# RPS24 40S ribosomal protein S24 in Sus scrofa

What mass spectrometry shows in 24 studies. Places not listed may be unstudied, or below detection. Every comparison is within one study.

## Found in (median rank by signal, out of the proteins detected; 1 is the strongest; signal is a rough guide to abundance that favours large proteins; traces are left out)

• pancreas; rank 150 of 6500 (2 studies, 130 to 160)
• pancreatic ductal organoids; rank 480 of 8300 (1 study)
• proximal colon; rank 360 of 3500 (1 study)
• stomach fundus; rank 320 of 2400 (1 study)
• duodenum; rank 380 of 3500 (1 study)
• ileum; rank 400 of 3300 (1 study)
• breast; rank 340 of 2200 (1 study)
• jejunum (Sus scrofa domesticus with Porcine epidemic diarrhea virus); rank 300 of 1300 (1 study)
• lung; rank 710 of 6100 (1 study)
• jejunum; rank 390 of 1300 (1 study)
• liver; rank 700 of 3700 (2 studies, 440 to 960)
• peripheral blood mononuclear cells; rank 700 of 2800 (1 study)
• IPEC-J2 cells (Sus scrofa with Salmonella enterica); rank 610 of 2100 (1 study)
• skeletal muscle; rank 780 of 3000 (1 study)
• right ventricle; rank 1100 of 5000 (1 study)
• left ventricle; rank 1100 of 5000 (1 study)
• small intestine submucosa; rank 550 of 1300 (1 study)
• granulosa cells; rank 930 of 3700 (2 studies, 630 to 1200)
• left atrium; rank 1100 of 5200 (1 study)
• articular cartilage; rank 360 of 520 (1 study)
• right atrium; rank 1300 of 5200 (1 study)
• anterior pituitary cells; rank 1400 of 6400 (1 study)
• IPEC-J2 cells; rank 820 of 2000 (1 study)
• vocal fold; rank 760 of 1600 (1 study)
• distal colon; rank 1200 of 3200 (1 study)
• airway leukocytes; rank 1100 of 2400 (1 study)
• lung; rank 1600 of 4600 (1 study)
• heart; rank 1600 of 2400 (1 study)
• cerebral cortex; rank 2200 of 4600 (1 study)
• jejunum; rank 1900 of 3500 (1 study)
• lung upper lobe; rank 1800 of 2900 (1 study)
• stomach pylorus; rank 1900 of 3000 (1 study)
• cecum; rank 2100 of 3500 (1 study)
• lung lower lobe; rank 2200 of 3200 (1 study)
• caudate nucleus; rank 3300 of 5100 (1 study)

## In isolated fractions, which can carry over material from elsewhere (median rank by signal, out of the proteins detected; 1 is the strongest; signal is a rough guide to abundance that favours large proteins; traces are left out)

• liver, microsomes; rank 120 of 1600 (1 study)